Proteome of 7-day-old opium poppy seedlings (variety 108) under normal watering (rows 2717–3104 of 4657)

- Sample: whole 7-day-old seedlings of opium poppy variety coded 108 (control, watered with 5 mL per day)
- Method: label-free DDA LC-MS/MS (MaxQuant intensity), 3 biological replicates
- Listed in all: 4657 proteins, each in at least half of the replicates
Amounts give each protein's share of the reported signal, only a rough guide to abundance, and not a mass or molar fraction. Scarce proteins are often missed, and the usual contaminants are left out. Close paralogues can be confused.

2717. C5167_019922 Acid phosphatase — 15 ppm
2718. C5167_017718 Acyl-coenzyme A oxidase — 15 ppm
2719. C5167_002587 Histidinol-phosphatase — 15 ppm
2720. C5167_025646 Glutathione transferase — 15 ppm
2721. C5167_038704 Mitochondrial import inner membrane translocase subunit TIM17-2-like — 15 ppm
2722. C5167_047633 AAA domain-containing protein — 15 ppm
2723. C5167_041030 Uncharacterized protein — 15 ppm
2724. C5167_043819 Alcohol dehydrogenase class-3 — 15 ppm
2725. C5167_032677 Inorganic diphosphatase — 15 ppm
2726. C5167_020246 Cupin type-1 domain-containing protein — 15 ppm
2727. C5167_014973 Prolyl-tRNA synthetase — 15 ppm
2728. C5167_015368 Pectinesterase — 15 ppm
2729. C5167_002535 Peptidyl-prolyl cis-trans isomerase — 15 ppm
2730. C5167_050569 Uncharacterized protein — 15 ppm
2731. C5167_010686 Snakin-1 — 15 ppm
2732. C5167_049903 DUF642 domain-containing protein — 15 ppm
2733. C5167_021970 Nodulin-like domain-containing protein — 14 ppm
2734. C5167_031361 OBG-type G domain-containing protein — 14 ppm
2735. C5167_043851 CHCH domain-containing protein — 14 ppm
2736. C5167_017303 DUF6737 domain-containing protein — 14 ppm
2737. C5167_023508 DUF7734 domain-containing protein — 14 ppm
2738. C5167_043632 Protein kinase domain-containing protein — 14 ppm
2739. C5167_007173 Uncharacterized protein — 14 ppm
2740. C5167_019051 PAP_fibrillin domain-containing protein — 14 ppm
2741. C5167_049490 zf-CHCC domain-containing protein — 14 ppm
2742. C5167_023534 DhaK domain-containing protein — 14 ppm
2743. C5167_008690 DUF642 domain-containing protein — 14 ppm
2744. C5167_039505 Auxin-repressed protein — 14 ppm
2745. C5167_022819 HATPase_c domain-containing protein — 14 ppm
2746. C5167_013832 Uncharacterized protein — 14 ppm
2747. C5167_011959 FAA_hydrolase domain-containing protein — 14 ppm
2748. C5167_041344 PB1 domain-containing protein — 14 ppm
2749. C5167_043941 3-ketoacyl-CoA synthase — 14 ppm
2750. C5167_002637 Protein kinase domain-containing protein — 14 ppm
2751. GATB Glutamyl-tRNA(Gln) amidotransferase subunit B, chloroplastic/mitochondrial — 14 ppm
2752. C5167_033407 Protein CASP — 14 ppm
2753. C5167_031577 Uncharacterized protein — 14 ppm
2754. C5167_050086 Pectate lyase — 14 ppm
2755. C5167_017109 Cytochrome c oxidase subunit 5C — 14 ppm
2756. C5167_040353 NnrU domain-containing protein — 14 ppm
2757. C5167_041122 LrgB-like protein — 14 ppm
2758. C5167_034747 2Fe-2S ferredoxin-type domain-containing protein — 14 ppm
2759. C5167_023836 Glycosyltransferase — 14 ppm
2760. C5167_001844 26S proteasome non-ATPase regulatory subunit 2 homolog — 14 ppm
2761. C5167_000263 FAD_binding_3 domain-containing protein — 14 ppm
2762. C5167_043771 WD_REPEATS_REGION domain-containing protein — 14 ppm
2763. C5167_048784 Phosphate-induced protein 1 — 14 ppm
2764. C5167_012639 Nuclear pore complex protein NUP205 — 14 ppm
2765. C5167_015750 Helicase ATP-binding domain-containing protein — 14 ppm
2766. C5167_042618 Serine/threonine-protein phosphatase — 14 ppm
2767. C5167_049972 Calycin-like protein — 14 ppm
2768. C5167_031857 Hexosyltransferase — 14 ppm
2769. C5167_038740 AT-hook motif nuclear-localized protein — 14 ppm
2770. C5167_040901 Tyrosinase copper-binding domain-containing protein — 14 ppm
2771. C5167_023869 Protein kinase domain-containing protein — 14 ppm
2772. C5167_034603 SH3 domain-containing protein — 14 ppm
2773. C5167_051010 Peptidase_S26 domain-containing protein — 14 ppm
2774. C5167_012708 J domain-containing protein — 14 ppm
2775. C5167_011568 NAD(P)-binding domain-containing protein — 14 ppm
2776. C5167_040715 UDPGT domain-containing protein — 14 ppm
2777. C5167_019008 40S ribosomal protein S12 — 14 ppm
2778. C5167_008118 Protein kinase domain-containing protein — 14 ppm
2779. C5167_022208 DEAD-box ATP-dependent RNA helicase 21 — 14 ppm
2780. C5167_021908 Metal-nicotianamine transporter YSL6 — 14 ppm
2781. C5167_013602 Protein Iojap, chloroplastic — 14 ppm
2782. C5167_024673 Lactamase_B domain-containing protein — 14 ppm
2783. C5167_011342 Ribokinase — 14 ppm
2784. C5167_042340 Nucleobase-ascorbate transporter 6 — 14 ppm
2785. C5167_006970 Signal recognition particle subunit SRP68 — 14 ppm
2786. C5167_039709 TPR_MLP1_2 domain-containing protein — 14 ppm
2787. C5167_015791 Sialyltransferase-like protein 2 — 14 ppm
2788. C5167_023483 AD domain-containing protein — 14 ppm
2789. C5167_032525 Alpha-N-acetylglucosaminidase — 14 ppm
2790. C5167_046990 Aldo_ket_red domain-containing protein — 14 ppm
2791. C5167_017433 RCK N-terminal domain-containing protein — 14 ppm
2792. C5167_008929 Uncharacterized protein — 14 ppm
2793. C5167_013895 SEC1 family transport protein SLY1-like — 14 ppm
2794. C5167_000869 Pyruvate kinase — 14 ppm
2795. C5167_015761 GGACT domain-containing protein — 14 ppm
2796. C5167_025754 Protein kinase domain-containing protein — 14 ppm
2797. C5167_033707 O-methyltransferase domain-containing protein — 14 ppm
2798. C5167_039524 Uncharacterized protein — 14 ppm
2799. C5167_048739 Anaphase-promoting complex subunit 4 WD40 domain-containing protein — 13 ppm
2800. C5167_011149 SEC7 domain-containing protein — 13 ppm
2801. C5167_049192 WD repeat-containing protein 75 second beta-propeller domain-containing protein — 13 ppm
2802. C5167_038073 RPOLD domain-containing protein — 13 ppm
2803. C5167_040180 Gnk2-homologous domain-containing protein — 13 ppm
2804. C5167_036865 WD_REPEATS_REGION domain-containing protein — 13 ppm
2805. C5167_023600 5-deoxynucleotidase — 13 ppm
2806. C5167_042568 C2 domain-containing protein — 13 ppm
2807. C5167_049410 VHS domain-containing protein — 13 ppm
2808. C5167_009350 Peroxidase — 13 ppm
2809. C5167_014068 Choline transporter-like protein — 13 ppm
2810. C5167_019036 Uncharacterized protein — 13 ppm
2811. C5167_012556 Lipoyl-binding domain-containing protein — 13 ppm
2812. C5167_005799 Purple acid phosphatase — 13 ppm
2813. C5167_014413 Uncharacterized protein — 13 ppm
2814. C5167_004395 Protein kinase domain-containing protein — 13 ppm
2815. C5167_010181 Beta-galactosidase — 13 ppm
2816. C5167_035348 Phytocyanin domain-containing protein — 13 ppm
2817. C5167_035256 J domain-containing protein — 13 ppm
2818. C5167_013386 Carboxypeptidase — 13 ppm
2819. C5167_013626 Secondary thiamine-phosphate synthase enzyme — 13 ppm
2820. C5167_024620 Peptidase A1 domain-containing protein — 13 ppm
2821. C5167_017518 Chloride channel protein — 13 ppm
2822. C5167_047099 Alpha-1,4 glucan phosphorylase — 13 ppm
2823. C5167_032723 RRM domain-containing protein — 13 ppm
2824. C5167_014238 Signal peptidase complex subunit 3 — 13 ppm
2825. C5167_050530 TCP domain-containing protein — 13 ppm
2826. C5167_003449 Transcription elongation factor spt6 — 13 ppm
2827. C5167_006825 Uncharacterized protein — 13 ppm
2828. C5167_008846 non-specific serine/threonine protein kinase — 13 ppm
2829. C5167_002822 Pyr_redox_2 domain-containing protein — 13 ppm
2830. C5167_040464 DNA-directed RNA polymerase subunit beta — 13 ppm
2831. C5167_032475 Molybdopterin molybdenumtransferase — 13 ppm
2832. C5167_007093 CBS domain-containing protein — 13 ppm
2833. C5167_034748 Aminotran_1_2 domain-containing protein — 13 ppm
2834. C5167_014370 dTMP kinase — 13 ppm
2835. C5167_042449 CRAL-TRIO domain-containing protein — 13 ppm
2836. C5167_049389 Uncharacterized protein — 13 ppm
2837. C5167_036736 Non-specific serine/threonine protein kinase — 13 ppm
2838. C5167_031536 Signal recognition particle 54 kDa protein — 13 ppm
2839. C5167_042470 DUF7906 domain-containing protein — 13 ppm
2840. C5167_024562 Pre-mRNA-processing protein 40A — 13 ppm
2841. C5167_019896 Glucan endo-1,3-beta-D-glucosidase — 13 ppm
2842. C5167_013935 Protein phosphatase — 13 ppm
2843. C5167_050437 Succinate dehydrogenase subunit 5, mitochondrial — 13 ppm
2844. C5167_021760 Macro domain-containing protein — 13 ppm
2845. C5167_002120 Uncharacterized protein — 13 ppm
2846. C5167_018779 Uncharacterized protein — 13 ppm
2847. C5167_049797 Peptidase A1 domain-containing protein — 13 ppm
2848. C5167_038981 O-fucosyltransferase family protein — 13 ppm
2849. C5167_042835 Electron transfer flavoprotein subunit beta — 13 ppm
2850. C5167_038977 Indole-3-glycerol-phosphate synthase — 13 ppm
2851. C5167_044255 Glycosyltransferase — 13 ppm
2852. C5167_002545 WH1 domain-containing protein — 13 ppm
2853. C5167_045430 LEA_2 domain-containing protein — 13 ppm
2854. C5167_012723 Sucrose-phosphate synthase — 13 ppm
2855. C5167_012575 Ammonium transporter — 13 ppm
2856. C5167_014276 G domain-containing protein — 13 ppm
2857. C5167_043633 Ras-related protein Rab7 — 13 ppm
2858. C5167_046616 Bulb-type lectin domain-containing protein — 13 ppm
2859. C5167_039293 PDZ domain-containing protein — 13 ppm
2860. C5167_004392 Uncharacterized protein — 13 ppm
2861. C5167_023571 15-cis-phytoene synthase — 13 ppm
2862. C5167_048705 DUF1499 domain-containing protein — 13 ppm
2863. C5167_008946 EF-hand domain-containing protein — 13 ppm
2864. C5167_014428 14_3_3 domain-containing protein — 13 ppm
2865. C5167_002061 Protein kinase domain-containing protein — 13 ppm
2866. C5167_017587 3-oxoacyl-[acyl-carrier-protein] reductase — 13 ppm
2867. C5167_023965 SAP domain-containing protein — 13 ppm
2868. C5167_006348 Phytocyanin domain-containing protein — 13 ppm
2869. C5167_017071 CG-1 domain-containing protein — 13 ppm
2870. C5167_011531 AIR9-like A9 domain-containing protein — 13 ppm
2871. C5167_041089 Bet_v_1 domain-containing protein — 13 ppm
2872. C5167_042241 MHD domain-containing protein — 13 ppm
2873. C5167_033095 EF-hand domain-containing protein — 13 ppm
2874. C5167_024146 Aldo_ket_red domain-containing protein — 13 ppm
2875. C5167_002674 MBD domain-containing protein — 13 ppm
2876. C5167_002123 ABC transporter domain-containing protein — 13 ppm
2877. C5167_021739 Glycerophosphodiester phosphodiesterase — 13 ppm
2878. C5167_020944 type I protein arginine methyltransferase — 13 ppm
2879. C5167_001520 Uncharacterized protein — 13 ppm
2880. C5167_005208 Proteasome subunit alpha type — 13 ppm
2881. C5167_037733 Uncharacterized protein — 13 ppm
2882. C5167_031817 Glucan endo-1,3-beta-D-glucosidase — 13 ppm
2883. C5167_038639 Eukaryotic translation initiation factor 5B — 13 ppm
2884. C5167_032409 Methyltransferase — 13 ppm
2885. C5167_004785 Uncharacterized protein — 13 ppm
2886. C5167_014570 Uncharacterized protein — 13 ppm
2887. C5167_043382 VOC domain-containing protein — 12 ppm
2888. C5167_042440 Aldose 1-epimerase — 12 ppm
2889. C5167_049193 Reticulon-like protein — 12 ppm
2890. C5167_020244 Germin-like protein — 12 ppm
2891. C5167_023001 Endoglucanase — 12 ppm
2892. C5167_050599 DUF6817 domain-containing protein — 12 ppm
2893. C5167_037449 Uncharacterized protein — 12 ppm
2894. C5167_024598 Protein kinase domain-containing protein — 12 ppm
2895. C5167_012539 RanBP2-type domain-containing protein — 12 ppm
2896. C5167_014121 S1 motif domain-containing protein — 12 ppm
2897. C5167_009276 Peroxidase — 12 ppm
2898. C5167_002125 Tubulin domain-containing protein — 12 ppm
2899. C5167_003097 AAA domain-containing protein — 12 ppm
2900. C5167_014589 Coatomer subunit alpha — 12 ppm
2901. C5167_015663 Glucan endo-1,3-beta-D-glucosidase — 12 ppm
2902. C5167_031391 LsmAD domain-containing protein — 12 ppm
2903. C5167_004731 RHOMBOID-like protein — 12 ppm
2904. C5167_032733 Uncharacterized protein — 12 ppm
2905. C5167_042375 CREG-like beta-barrel domain-containing protein — 12 ppm
2906. C5167_039450 Allantoinase — 12 ppm
2907. C5167_019320 26S proteasome non-ATPase regulatory subunit 5 — 12 ppm
2908. C5167_010038 UvrD-like helicase ATP-binding domain-containing protein — 12 ppm
2909. C5167_040140 MOSC domain-containing protein — 12 ppm
2910. C5167_046521 Thioredoxin domain-containing protein — 12 ppm
2911. C5167_043305 Complex 1 LYR protein domain-containing protein — 12 ppm
2912. C5167_032548 Glycerol-3-phosphate 1-O-acyltransferase — 12 ppm
2913. C5167_036337 PKS_ER domain-containing protein — 12 ppm
2914. C5167_035296 Uncharacterized protein — 12 ppm
2915. C5167_010788 AMP-binding domain-containing protein — 12 ppm
2916. C5167_009905 Cytochrome c oxidase subunit 6a — 12 ppm
2917. C5167_004423 Mitogen-activated protein kinase — 12 ppm
2918. C5167_018939 Peptidylprolyl isomerase — 12 ppm
2919. C5167_021791 Carbohydrate kinase PfkB domain-containing protein — 12 ppm
2920. C5167_014200 Small rubber particle protein — 12 ppm
2921. C5167_013806 CP-type G domain-containing protein — 12 ppm
2922. C5167_040651 Cysteine synthase — 12 ppm
2923. C5167_043541 Peptidyl-prolyl cis-trans isomerase — 12 ppm
2924. C5167_013965 PlsC domain-containing protein — 12 ppm
2925. C5167_044198 Thioredoxin domain-containing protein — 12 ppm
2926. C5167_024494 Peroxidase — 12 ppm
2927. C5167_040966 ADH_N domain-containing protein — 12 ppm
2928. C5167_019269 RF_PROK_I domain-containing protein — 12 ppm
2929. C5167_042993 Aconitate hydratase — 12 ppm
2930. C5167_004596 Uncharacterized protein — 12 ppm
2931. C5167_012727 C2 domain-containing protein — 12 ppm
2932. C5167_048339 Uncharacterized protein — 12 ppm
2933. C5167_019348 EF-hand domain-containing protein — 12 ppm
2934. C5167_034169 Uncharacterized protein — 12 ppm
2935. C5167_018335 RWD domain-containing protein — 12 ppm
2936. C5167_046448 Beta-galactosidase — 12 ppm
2937. C5167_002239 Trichome birefringence-like C-terminal domain-containing protein — 12 ppm
2938. C5167_031784 Hexokinase — 12 ppm
2939. C5167_005471 Pro-apoptotic serine protease NMA111 — 12 ppm
2940. C5167_022758 RRM domain-containing protein — 12 ppm
2941. C5167_018590 Protein kinase domain-containing protein — 12 ppm
2942. C5167_043221 Uncharacterized protein — 12 ppm
2943. C5167_049369 PKS_ER domain-containing protein — 12 ppm
2944. C5167_045985 Importin N-terminal domain-containing protein — 12 ppm
2945. C5167_009913 Knot1 domain-containing protein — 12 ppm
2946. C5167_024734 Translation elongation factor P/YeiP central domain-containing protein — 12 ppm
2947. C5167_045431 COP1-interacting protein 7 — 12 ppm
2948. C5167_002091 ethanolamine-phosphate cytidylyltransferase — 12 ppm
2949. C5167_025001 Protein kinase domain-containing protein — 12 ppm
2950. C5167_032959 PABS domain-containing protein — 12 ppm
2951. C5167_018459 PRA1 family protein — 12 ppm
2952. C5167_031459 Lycopene epsilon-cyclase — 12 ppm
2953. C5167_005453 Plastocyanin-like domain-containing protein — 12 ppm
2954. C5167_008766 Calcyclin-binding protein — 12 ppm
2955. C5167_025195 AB hydrolase-1 domain-containing protein — 12 ppm
2956. C5167_024093 Transmembrane protein — 12 ppm
2957. C5167_048661 Lipase_GDSL domain-containing protein — 12 ppm
2958. C5167_051116 4-coumarate--CoA ligase — 12 ppm
2959. C5167_019384 Carboxypeptidase — 12 ppm
2960. C5167_045558 DNA gyrase subunit B — 12 ppm
2961. C5167_013663 Peptidase A1 domain-containing protein — 12 ppm
2962. C5167_036459 Subtilisin-like protease SBT2.2 — 12 ppm
2963. C5167_039460 DUF1421 domain-containing protein — 12 ppm
2964. C5167_032664 Protein transport protein SEC23 — 12 ppm
2965. C5167_014069 VWFA domain-containing protein — 12 ppm
2966. C5167_012573 Uncharacterized protein — 12 ppm
2967. C5167_008828 ENT domain-containing protein — 12 ppm
2968. C5167_044657 Uncharacterized protein — 12 ppm
2969. C5167_024506 Protein kinase domain-containing protein — 12 ppm
2970. C5167_017173 ATP citrate synthase — 12 ppm
2971. C5167_024639 RRM domain-containing protein — 12 ppm
2972. C5167_049364 Translocase of chloroplast — 12 ppm
2973. C5167_040395 Stress-related protein — 12 ppm
2974. C5167_050598 Bet_v_1 domain-containing protein — 12 ppm
2975. STR Str_synth domain-containing protein — 12 ppm
2976. C5167_018482 ENTH domain-containing protein — 12 ppm
2977. C5167_033156 COP9 signalosome complex subunit 3 — 12 ppm
2978. C5167_023925 Uncharacterized protein — 12 ppm
2979. C5167_046520 Uncharacterized protein — 12 ppm
2980. C5167_021895 11-beta-hydroxysteroid dehydrogenase — 12 ppm
2981. C5167_010566 RNA-dependent RNA polymerase — 12 ppm
2982. C5167_002052 DUF3148 domain-containing protein — 12 ppm
2983. C5167_034329 RPA_C domain-containing protein — 12 ppm
2984. C5167_020627 Peptidyl-prolyl cis-trans isomerase — 12 ppm
2985. C5167_018929 CTLH domain-containing protein — 11 ppm
2986. C5167_049861 L-lactate dehydrogenase — 11 ppm
2987. C5167_036786 Protein YIPF — 11 ppm
2988. C5167_040553 Sep15_SelM domain-containing protein — 11 ppm
2989. C5167_011535 Glycine cleavage system H protein — 11 ppm
2990. C5167_047549 V-type proton ATPase subunit F — 11 ppm
2991. C5167_010399 PSP domain-containing protein — 11 ppm
2992. C5167_015025 Tyrosine specific protein phosphatases domain-containing protein — 11 ppm
2993. C5167_045722 S-formylglutathione hydrolase — 11 ppm
2994. C5167_042533 Ribose-5-phosphate isomerase — 11 ppm
2995. C5167_002956 X8 domain-containing protein — 11 ppm
2996. C5167_017010 Pentacotripeptide-repeat region of PRORP domain-containing protein — 11 ppm
2997. C5167_038376 Protein VACUOLELESS1 — 11 ppm
2998. C5167_033149 Lipase — 11 ppm
2999. C5167_017549 RRM domain-containing protein — 11 ppm
3000. C5167_003638 C3H1-type domain-containing protein — 11 ppm
3001. C5167_040314 CULLIN_2 domain-containing protein — 11 ppm
3002. C5167_002541 U1 small nuclear ribonucleoprotein C — 11 ppm
3003. C5167_049464 CTLH domain-containing protein — 11 ppm
3004. C5167_045681 CCT-theta — 11 ppm
3005. C5167_008086 RRM domain-containing protein — 11 ppm
3006. C5167_014139 Histone H2A — 11 ppm
3007. C5167_047516 Cytochrome P450 — 11 ppm
3008. C5167_046864 AMMECR1 domain-containing protein — 11 ppm
3009. C5167_003333 Glucosidase 2 subunit beta — 11 ppm
3010. C5167_040868 IU_nuc_hydro domain-containing protein — 11 ppm
3011. C5167_011967 CAP-Gly domain-containing protein — 11 ppm
3012. C5167_015830 Uncharacterized protein — 11 ppm
3013. C5167_001731 Uncharacterized protein — 11 ppm
3014. C5167_031358 Methyltransf_2 domain-containing protein — 11 ppm
3015. C5167_024333 DUF642 domain-containing protein — 11 ppm
3016. C5167_046207 Thioredoxin domain-containing protein — 11 ppm
3017. C5167_044573 YGGT family protein — 11 ppm
3018. C5167_001411 SHSP domain-containing protein — 11 ppm
3019. C5167_032438 WEB family protein — 11 ppm
3020. C5167_044002 Thiaminase-2/PQQC domain-containing protein — 11 ppm
3021. C5167_037682 DUF1640 domain-containing protein — 11 ppm
3022. C5167_019422 Translocon at the inner envelope membrane of chloroplasts 214 — 11 ppm
3023. C5167_047350 Tudor domain-containing protein — 11 ppm
3024. C5167_015156 FCP1 homology domain-containing protein — 11 ppm
3025. C5167_014301 YTH domain-containing protein — 11 ppm
3026. C5167_047632 Abscisic acid receptor PYL8 — 11 ppm
3027. C5167_019666 CAAD domain-containing protein — 11 ppm
3028. C5167_021234 Glycerol-3-phosphate dehydrogenase — 11 ppm
3029. C5167_042561 YccV-like domain-containing protein — 11 ppm
3030. C5167_002494 Anthranilate synthase — 11 ppm
3031. C5167_043180 Exonuclease domain-containing protein — 11 ppm
3032. C5167_019617 Peptidylprolyl isomerase — 11 ppm
3033. C5167_023169 Reticulon-like protein — 11 ppm
3034. C5167_045593 Uncharacterized protein — 11 ppm
3035. C5167_038210 L-ascorbate oxidase — 11 ppm
3036. C5167_040915 GTP cyclohydrolase II — 11 ppm
3037. C5167_018800 Coatomer subunit beta — 11 ppm
3038. C5167_006394 Alpha-mannosidase — 11 ppm
3039. C5167_031504 RNA helicase — 11 ppm
3040. C5167_000573 Ferrochelatase — 11 ppm
3041. C5167_005739 Glycosyltransferase — 11 ppm
3042. C5167_012070 Uncharacterized protein — 11 ppm
3043. C5167_033178 Uncharacterized protein — 11 ppm
3044. C5167_019806 Malic enzyme — 11 ppm
3045. C5167_031357 Uncharacterized protein — 11 ppm
3046. C5167_001610 Selenoprotein O — 11 ppm
3047. C5167_006736 GRAM domain-containing protein — 11 ppm
3048. C5167_024763 DUF3700 domain-containing protein — 11 ppm
3049. C5167_050554 Fibrillarin — 11 ppm
3050. C5167_004742 AAA domain-containing protein — 11 ppm
3051. C5167_013650 CP12 domain-containing protein — 11 ppm
3052. C5167_022898 Translation initiation factor eIF2B subunit delta — 11 ppm
3053. C5167_010627 CitMHS domain-containing protein — 11 ppm
3054. C5167_021023 Subtilisin-like protease — 11 ppm
3055. C5167_020847 At4g15545-like C-terminal domain-containing protein — 11 ppm
3056. C5167_010471 Protein DETOXIFICATION — 11 ppm
3057. C5167_046182 RRM domain-containing protein — 11 ppm
3058. C5167_036356 Uncharacterized protein — 11 ppm
3059. C5167_010457 Expansin — 11 ppm
3060. COQ5 2-methoxy-6-polyprenyl-1,4-benzoquinol methylase, mitochondrial — 11 ppm
3061. C5167_047519 OMT3 — 11 ppm
3062. C5167_040766 Uncharacterized protein — 11 ppm
3063. C5167_031370 Superoxide dismutase — 11 ppm
3064. C5167_022499 Pectate lyase — 11 ppm
3065. C5167_010463 T-complex protein 1 subunit eta — 11 ppm
3066. C5167_031876 Protein ECERIFERUM 26-like — 11 ppm
3067. C5167_050108 Rubis-subs-bind domain-containing protein — 11 ppm
3068. C5167_049975 NADH dehydrogenase [ubiquinone] 1 alpha subcomplex subunit 13 — 11 ppm
3069. C5167_039319 PB1 domain-containing protein — 11 ppm
3070. C5167_015452 Glutaredoxin domain-containing protein — 11 ppm
3071. C5167_044376 Asparagine--tRNA ligase — 11 ppm
3072. C5167_009104 Protein MOR1 — 11 ppm
3073. C5167_022411 Phytocyanin domain-containing protein — 11 ppm
3074. C5167_045798 Annexin — 11 ppm
3075. C5167_040399 Isocitrate lyase — 11 ppm
3076. C5167_025976 Protein FAM136A — 11 ppm
3077. C5167_045893 Alpha-L-arabinofuranosidase B arabinose-binding domain-containing protein — 11 ppm
3078. C5167_031626 Nucleosome assembly protein — 11 ppm
3079. C5167_020992 Uncharacterized protein — 11 ppm
3080. C5167_035098 NAB domain-containing protein — 11 ppm
3081. C5167_038434 DNA-directed RNA polymerase subunit — 11 ppm
3082. C5167_019416 Exocyst complex component — 11 ppm
3083. C5167_019105 non-specific serine/threonine protein kinase — 11 ppm
3084. C5167_019006 Uncharacterized protein — 11 ppm
3085. C5167_012871 C6H2-type domain-containing protein — 11 ppm
3086. C5167_050519 Myosin motor domain-containing protein — 11 ppm
3087. C5167_046998 Folylpolyglutamate synthase — 11 ppm
3088. C5167_014420 CBS domain-containing protein — 11 ppm
3089. C5167_013242 Importin N-terminal domain-containing protein — 11 ppm
3090. C5167_016948 Protein DETOXIFICATION — 11 ppm
3091. C5167_041097 Arf-GAP domain-containing protein — 11 ppm
3092. C5167_001490 Uncharacterized protein — 11 ppm
3093. C5167_032311 Protein transport protein sec16 — 11 ppm
3094. C5167_049890 Uncharacterized protein — 11 ppm
3095. C5167_046904 40S ribosomal protein S17 — 11 ppm
3096. C5167_025408 Bacterial surface antigen (D15) domain-containing protein — 10 ppm
3097. C5167_047513 OMT2 — 10 ppm
3098. C5167_049579 Protein kinase domain-containing protein — 10 ppm
3099. C5167_004825 S-protein homolog — 10 ppm
3100. C5167_025838 Beta-glucosidase — 10 ppm
3101. C5167_014988 CMP/dCMP-type deaminase domain-containing protein — 10 ppm
3102. C5167_010534 Prolyl oligopeptidase — 10 ppm
3103. C5167_010965 VID27 domain-containing protein — 10 ppm
3104. C5167_042650 Smr domain-containing protein — 10 ppm